MTCH1 – mitochondrial carrier 1, Equus caballus

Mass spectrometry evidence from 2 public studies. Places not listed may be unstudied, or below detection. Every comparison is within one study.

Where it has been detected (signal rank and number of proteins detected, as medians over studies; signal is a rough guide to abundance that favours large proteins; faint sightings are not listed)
* right atrium  no. 2000 of 4800 (1 study)
* right ventricle  no. 2100 of 4600 (1 study)
* deep digital flexor tendon  no. 2100 of 3900 (1 study)
* left atrium  no. 2300 of 4500 (1 study)
* left ventricle  no. 2400 of 4500 (1 study)
* common digital extensor tendon  no. 2300 of 3800 (1 study)
* superficial digital flexor tendon  no. 2900 of 4600 (1 study)